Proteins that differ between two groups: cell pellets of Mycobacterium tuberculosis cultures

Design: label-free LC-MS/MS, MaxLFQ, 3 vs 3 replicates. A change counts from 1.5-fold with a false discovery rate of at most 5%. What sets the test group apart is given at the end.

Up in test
mbtI (Salicylate synthase) [P9WFX1]: 3.8x, 3/3 agree; mbtD (Polyketide synthetase MbtD (polyketide synthase)) [CCP45169.1]: 2.9x, 3/3 agree; mbtB (Phenyloxazoline synthase MbtB) [P9WQ63]: 2.7x, 3/3 agree; mbtE (Peptide synthetase MbtE (peptide synthase)) [CCP45168.1]: 2.6x, 3/3 agree; mbtK (Lysine N-acyltransferase MbtK) [P9WK15]: 2.4x, 3/3 agree; hsp (Heat shock protein Hsp (heat-stress-induced ribosome-binding protein A)) [CCP42980.1]: 2.4x, 3/3 agree; irtA (Mycobactin import ATP-binding/permease protein IrtA) [P9WQJ9]: 2.3x, 3/3 agree; mbtG (L-lysine N6-monooxygenase MbtG) [P9WKF7]: 2.2x, 3/3 agree; mbtF (Peptide synthetase MbtF (peptide synthase)) [CCP45167.1]: 2x, 3/3 agree; ndh (Type II NADH:quinone oxidoreductase Ndh) [P95160]: 2x, 3/3 agree; irtB (Mycobactin import ATP-binding/permease protein IrtB) [P9WQJ7]: 2x, 3/3 agree; mbtC (Polyketide synthetase MbtC (polyketide synthase)) [CCP45170.1]: 1.9x, 3/3 agree.
icl (Isocitrate lyase) [P9WKK7]: 1.8x, 3/3 agree; mbtM (Medium/long-chain-fatty-acid--[acyl-carrier-protein] ligase MbtM) [P9WQ41]: 1.8x, 3/3 agree; Rv2828c (Conserved hypothetical protein) [CCP45628.1]: 1.8x, 2/2 agree; rip1 (Zinc metalloprotease Rip1) [P9WHS3]: 1.8x, 3/3 agree; Rv1463 (Probable conserved ATP-binding protein ABC transporter) [CCP44222.1]: 1.7x, 3/3 agree; fadD26 (Long-chain-fatty-acid--AMP ligase FadD26) [P9WQ43]: 1.6x, 3/3 agree; yajC (Sec translocon accessory complex subunit YajC) [P9WL75]: 1.6x, 3/3 agree; csd (Probable cysteine desulfurase) [P9WQ69]: 1.6x, 3/3 agree; sppA (Possible protease IV SppA (endopeptidase IV) (signal peptide peptidase)) [CCP43468.1]: 1.6x, 3/3 agree; ramB (HTH-type transcriptional regulator RamB) [P9WMI1]: 1.6x, 3/3 agree; OprA (Osmosensory protein A) [O33361]: 1.6x, 3/3 agree; fadE24 (Probable acyl-CoA dehydrogenase FadE24) [CCP45950.1]: 1.5x, 3/3 agree.
adoK (Adenosine kinase) [P9WID5]: 1.5x, 3/3 agree; Rv3766 (Uncharacterized protein Rv3766) [O69731]: 1.5x, 3/3 agree; Rv3038c (Conserved protein) [CCP45847.1]: 1.5x, 3/3 agree; Rv3814c (Possible acyltransferase) [CCP46643.1]: 1.5x, 3/3 agree; nrnA (Bifunctional oligoribonuclease and PAP phosphatase NrnA) [P71615]: 1.5x, 3/3 agree.

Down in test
Rv3230c (NADPH oxidoreductase) [P9WNE9]: 3.4x, 3/3 agree; desA3 (NADPH-dependent stearoyl-CoA 9-desaturase) [P9WNZ3]: 3x, 3/3 agree; Rv2558 (Uncharacterized protein Rv2558) [P9WLA3]: 2.6x, 3/3 agree; Rv2557 (Uncharacterized protein Rv2557) [P9WLA5]: 2.5x, 3/3 agree; Rv0572c (Uncharacterized protein Rv0572c) [P9WM81]: 2.4x, 3/3 agree; hrp1 (Hypoxic response protein 1) [P9WJA3]: 2.2x, 3/3 agree; Rv0073 (Uncharacterized ABC transporter ATP-binding protein Rv0073) [P9WQK5]: 2.2x, 3/3 agree; bfrB (Bacterioferritin BfrB) [P9WNE5]: 2.2x, 3/3 agree; Rv2632c (Uncharacterized protein Rv2632c) [P9WL61]: 2x, 3/3 agree; lprF (Putative diacylated glycolipid transporter LprF) [P9WK47]: 2x, 3/3 agree; tgs4 (Probable diacyglycerol O-acyltransferase Tgs4) [P9WKC3]: 1.8x, 3/3 agree; nrdB (R2-like ligand binding oxidase) [P9WH69]: 1.8x, 3/3 agree; PPE60 (PE family protein PPE60) [CCP46300.1]: 1.8x, 3/3 agree; lpqH (Lipoprotein LpqH) [P9WK61]: 1.7x, 3/3 agree; Rv3729 (Possible transferase) [CCP46556.1]: 1.7x, 2/2 agree; lpqD (Probable conserved lipoprotein LpqD) [CCP46211.1]: 1.7x, 3/3 agree; hspX (Alpha-crystallin) [P9WMK1]: 1.7x, 3/3 agree; nrdF2 (Ribonucleoside-diphosphate reductase subunit beta nrdF2) [P9WH71]: 1.7x, 3/3 agree; narX (Nitrate reductase-like protein NarX) [P9WJQ1]: 1.7x, 3/3 agree; Rv2473 (Possible alanine and proline rich membrane protein) [CCP45267.1]: 1.6x, 3/3 agree; mce4F (Mce-family protein Mce4F) [CCP46316.1]: 1.6x, 3/3 agree.
mce1B (Mce-family protein Mce1B) [CCP42896.1]: 1.6x, 3/3 agree; PPE51 (Transporter PPE51) [P9WHY3]: 1.6x, 3/3 agree; mftF (Pre-mycofactocin glycosyltransferase) [P9WMX1]: 1.6x, 3/3 agree; Rv3479 (Uncharacterized membrane protein Rv3479) [O06342]: 1.6x, 3/3 agree; lprK (Possible Mce-family lipoprotein LprK (Mce-family lipoprotein Mce1E)) [CCP42899.1]: 1.6x, 3/3 agree; tgs1 (Probable diacyglycerol O-acyltransferase tgs1) [P9WKC9]: 1.6x, 3/3 agree; Rv2629 (Uncharacterized protein Rv2629) [P9WL63]: 1.6x, 3/3 agree; fadD5 (Probable fatty-acid-CoA ligase FadD5 (fatty-acid-CoA synthetase) (fatty-acid-CoA synthase)) [CCP42892.1]: 1.6x, 3/3 agree; phoH2 (Protein PhoH2) [O53443]: 1.6x, 3/3 agree; nrdZ (Vitamin B12-dependent ribonucleoside-diphosphate reductase) [P9WH77]: 1.6x, 3/3 agree; PPE18 (PPE family protein PPE18) [L7N675]: 1.6x, 3/3 agree; mce1F (Mce-family protein Mce1F) [CCP42900.1]: 1.6x, 3/3 agree; mce1A (Mce-family protein Mce1A) [CCP42895.1]: 1.6x, 3/3 agree; mce1D (Mce-family protein Mce1D) [CCP42898.1]: 1.5x, 3/3 agree; Rv0996 (Probable conserved transmembrane protein) [CCP43746.1]: 1.5x, 2/2 agree; espA (ESX-1 secretion-associated protein EspA) [P9WJE1]: 1.5x, 3/3 agree; pks6 (Probable membrane bound polyketide synthase Pks6) [CCP43136.1]: 1.5x, 3/3 agree; Rv0825c (Conserved protein) [CCP43573.1]: 1.5x, 3/3 agree; accD6 (Biotin-dependent acetyl-/propionyl-coenzyme A carboxylase beta6 subunit) [P9WQH5]: 1.5x, 3/3 agree; sadH (Putative oxidoreductase SadH) [P9WGP9]: 1.5x, 3/3 agree.

The comparison: streptomycin and telaprevir vs streptomycin alone. Mycobacterium tuberculosis (strain HKBS1) cultures were treated with streptomycin alone or together with telaprevir, and cell pellets were compared by label-free LC-MS/MS. Streptomycin is an aminoglycoside that binds the 30S ribosomal subunit. Telaprevir, a hepatitis C virus protease inhibitor, is being tested as an added agent against the bacterium.

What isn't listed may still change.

With the combination, mycobactin synthesis enzymes (MbtB–MbtG, MbtI, MbtK, MbtM) and the IrtA/IrtB siderophore importer are higher, while the iron-storage protein BfrB is lower, consistent with iron starvation. Members of the DosR hypoxia regulon, such as HspX, Hrp1, NarX, Tgs1 and Rv2629, fall, as do Mce1 and Mce4 lipid-transport proteins. Isocitrate lyase and the regulator RamB rise.